## Fignl2 (Fidgetin-like protein 2) in Mus musculus

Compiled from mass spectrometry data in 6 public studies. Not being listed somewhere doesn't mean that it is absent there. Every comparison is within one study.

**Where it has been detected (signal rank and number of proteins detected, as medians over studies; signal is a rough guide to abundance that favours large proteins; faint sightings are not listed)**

- small intestine  no. 2600 of 6900 (1 study)
- prefrontal cortex  no. 3100 of 6400 (1 study)
- somites  no. 3900 of 7500 (1 study)
- retinal progenitor cells  no. 3100 of 4700 (1 study)
- head  no. 3500 of 5800 (1 study)
- anterior presomitic mesoderm  no. 4200 of 7500 (1 study)
- neural progenitor cells  no. 4300 of 6300 (1 study)

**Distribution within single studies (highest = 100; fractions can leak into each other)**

- somites 100, anterior presomitic mesoderm 77, posterior presomitic mesoderm 29

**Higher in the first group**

- mouse embryonic stem cell-derived gastruloids | 96 h vs 0 h | quantified only in 96 h (n=3)

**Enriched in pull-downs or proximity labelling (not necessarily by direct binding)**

- streptavidin pull-downs from mouse gastruloids expressing a p300 proximity-labelling fusion | biotin-labelled p300 proximity pull-down vs no-biotin control | quantified only in Plus biotin (n=3)